== BCO2 (Beta-carotene oxygenase 2), Oryctolagus cuniculus [G1SXN4] ==

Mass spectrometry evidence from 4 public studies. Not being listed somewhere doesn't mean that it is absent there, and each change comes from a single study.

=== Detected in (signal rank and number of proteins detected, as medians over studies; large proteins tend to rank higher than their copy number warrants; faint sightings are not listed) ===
- liver (Oryctolagus cuniculus with Rabbit haemorrhagic disease virus)	rank 460 of 1200 (1 study)
- liver	rank 430 of 800 (3 studies, 390 to 470)
- heart left ventricle	rank 1800 of 4300 (1 study)